Zea mays LOC100191390, Exoglucanase1

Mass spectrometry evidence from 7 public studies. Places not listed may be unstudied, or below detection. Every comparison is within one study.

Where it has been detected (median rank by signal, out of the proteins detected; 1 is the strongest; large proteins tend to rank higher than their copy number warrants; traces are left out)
• root (Zea mays with Herbaspirillum seropedicae) — #13 of 1000 (1 study)
• root — #57 of 1000 (3 studies, 20 to 100)
• leaf — #200 of 1500 (3 studies, 180 to 540)
• leaf (Zea mays with Bipolaris maydis) — #380 of 680 (1 study)
• callus — #700 of 1400 (1 study)

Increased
• callus induced in culture from immature zygotic embryos of maize Tuxpeño VS-535 vs immature zygotic embryos of maize Tuxpeño VS-535; callus induced from immature embryo (one month) vs immature embryo: quantified only in Callus from immature (n=3)
• callus induced in culture from mature zygotic embryos of maize Tuxpeño VS-535 vs mature zygotic embryos of maize Tuxpeño VS-535; callus induced from mature embryo (one month) vs mature embryo: quantified only in Callus from mature (n=3)
• leaves of popcorn inbred line P2 (high nitrogen use efficiency) at V6 stage; low nitrogen (10% N) vs high nitrogen (100% N): 1.5-fold (n=3)

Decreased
• leaves of popcorn maize seedlings of the osmotic-tolerant inbred line 1824-2; PEG osmotic stress vs control in tolerant line: 1.9-fold (n=3)
• leaves of popcorn maize seedlings of the osmotic-sensitive inbred line 1877-3; PEG osmotic stress vs control in sensitive line: 1.7-fold (n=3)